== At5g58490 (NAD-dependent epimerase/dehydratase domain-containing protein), Arabidopsis thaliana ==

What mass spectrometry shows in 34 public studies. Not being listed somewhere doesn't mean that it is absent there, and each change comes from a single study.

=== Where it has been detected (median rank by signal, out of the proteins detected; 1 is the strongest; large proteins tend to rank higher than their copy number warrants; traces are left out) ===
* dry seed | #690 of 2800 (1 study)
* seed | #460 of 1000 (1 study)
* cell suspension culture | #1100 of 4800 (1 study)
* leaf epidermis (Arabidopsis thaliana with Fusarium graminearum) | #1100 of 3600 (1 study)
* leaf epidermis | #1400 of 3700 (1 study)
* embryo | #1000 of 1900 (1 study)
* root | #2000 of 6600 (5 studies, 1000 to 2900)
* rosette | #1600 of 3800 (3 studies, 1200 to 2500)
* seedling | #1800 of 4700 (11 studies, middle half 1500 to 2200)
* whole plant | #1800 of 4500 (4 studies, 1300 to 2400)
* leaf | #1600 of 3000 (6 studies, 880 to 2400)
* shoot | #2400 of 4800 (4 studies, 1900 to 3800)

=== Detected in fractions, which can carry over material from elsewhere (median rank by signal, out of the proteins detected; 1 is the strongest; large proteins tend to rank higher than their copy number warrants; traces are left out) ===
* hypocotyl, cytosol | #740 of 2900 (1 study)

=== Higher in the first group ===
* carbon starvation vs control with carbon, in atg8 nine-gene mutant, in Arabidopsis thaliana plants: 1.6× (n=4)